# Gm49368, Predicted gene, 49368, Mus musculus

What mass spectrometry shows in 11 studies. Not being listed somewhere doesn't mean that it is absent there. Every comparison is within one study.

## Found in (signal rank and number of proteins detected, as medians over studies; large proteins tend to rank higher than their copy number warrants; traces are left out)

- dorsal root ganglion macrophages — no. 99 of 1900 (1 study)
- bone marrow myeloid cells — no. 46 of 300 (1 study)
- bone marrow inflammatory monocytes — no. 650 of 6700 (1 study)
- cecal submucosal edema — no. 630 of 2100 (1 study)
- pulmonary artery smooth muscle cells — no. 1100 of 2200 (1 study)
- IMG microglial cells — no. 2100 of 8300 (1 study)
- thoracic aorta — no. 3400 of 7900 (1 study)
- hippocampus — no. 4900 of 8400 (1 study)
- lung — no. 5200 of 7900 (1 study)

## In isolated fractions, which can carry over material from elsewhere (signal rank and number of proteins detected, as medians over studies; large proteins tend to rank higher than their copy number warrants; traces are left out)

- spleen, integral membranes — no. 55 of 2200 (1 study)
- lung, integral membranes — no. 77 of 2200 (1 study)
- spleen macrophages, culture medium — no. 61 of 280 (1 study)
- intestine, integral membranes — no. 330 of 1900 (1 study)

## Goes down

- Kdm5b knockout pool vs wild type, both with 50 mM ethanol for 24 h, in immortalized adult-derived mouse microglial (IMG) cells: 1.5x (n=3)